Stress granule proximity proteome in heat-stressed human U2OS cells with and without the UBA1 inhibitor TAK243

Human U2OS osteosarcoma cells expressed the stress granule scaffold G3BP1 fused to the peroxidase APEX. After heat stress at 43 °C for 90 minutes, APEX briefly biotinylated proteins close to the bait. The biotinylated proteins were pulled down on streptavidin beads and quantified by label-free mass spectrometry. Cells were pretreated with TAK243, which blocks the ubiquitin-activating enzyme UBA1 and so halts most cellular ubiquitination, or with vehicle (DMSO).

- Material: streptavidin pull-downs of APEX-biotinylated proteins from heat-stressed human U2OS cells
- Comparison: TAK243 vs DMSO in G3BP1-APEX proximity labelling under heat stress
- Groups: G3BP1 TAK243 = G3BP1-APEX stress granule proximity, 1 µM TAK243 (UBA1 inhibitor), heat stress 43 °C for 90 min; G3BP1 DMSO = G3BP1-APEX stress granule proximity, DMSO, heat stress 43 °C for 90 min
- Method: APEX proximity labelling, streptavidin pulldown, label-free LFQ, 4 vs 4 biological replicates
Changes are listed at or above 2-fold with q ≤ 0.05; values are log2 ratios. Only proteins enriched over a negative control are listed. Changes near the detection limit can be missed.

Of 4673 proteins tested, 8 were higher and 2 lower in “G3BP1 TAK243” than in “G3BP1 DMSO”.

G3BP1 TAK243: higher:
- FAM136A – Protein FAM136A	+2.8, 4/4 agree
- POLR3A – DNA-directed RNA polymerase III subunit RPC1	+1.8, 4/4 agree
- PARP14 – Protein mono-ADP-ribosyltransferase PARP14	+1.7, 4/4 agree
- ABCD1 – ATP-binding cassette sub-family D member 1	+1.6, 4/4 agree
- TSC2 – Tuberin	+1.5, 4/4 agree
- ATAD1 – Outer mitochondrial transmembrane helix translocase	+1.4, 4/4 agree
- ACSL1 – Long-chain-fatty-acid--CoA ligase 1	+1.2, 4/4 agree
- COA7 – Cytochrome c oxidase assembly factor 7	+1.2, 4/4 agree

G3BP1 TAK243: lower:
- ZNF330 – Zinc finger protein 330	-1.4, 4/4 agree
- TBCA – Tubulin-specific chaperone A	-1.1, 4/4 agree

Most of the proteins that rise with TAK243 are mitochondrial or peroxisomal (FAM136A, ABCD1, ATAD1, ACSL1, COA7) and are not classic stress granule components. APEX also labels nearby cytoplasm, and these values were not corrected against a cytoplasmic APEX control. Some of the shifts may therefore reflect cell-wide effects of blocking ubiquitination and not changes in granule composition.